# Arabidopsis thaliana TPR5 (At1g56440)

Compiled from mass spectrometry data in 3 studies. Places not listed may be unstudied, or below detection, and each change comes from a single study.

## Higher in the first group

* Arabidopsis thaliana plants | nitrogen starvation vs control with nitrogen, in atg7 knockout | 1.7× (n=4)

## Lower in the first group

* whole seedlings of Arabidopsis thaliana Col-0 grown 3 days in the dark | 24 h white light vs 0 h (etiolated) | 2.9× (n=3)
* whole seedlings of Arabidopsis thaliana Col-0 grown 3 days in the dark | 48 h white light vs 0 h (etiolated) | 18× (n=3)
* whole seedlings of Arabidopsis thaliana Col-0 grown 3 days in the dark | 72 h white light vs 0 h (etiolated) | 22× (n=3)
* whole seedlings of Arabidopsis thaliana Col-0 grown 3 days in the dark | 96 h white light vs 0 h (etiolated) | 18× (n=3)

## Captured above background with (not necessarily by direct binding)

* streptavidin-enriched biotinylated proteins from aerial parts of estradiol-induced transgenic Arabidopsis thaliana plants | MKK2-TurboID pull-down vs TurboID alone | 23× (n=3)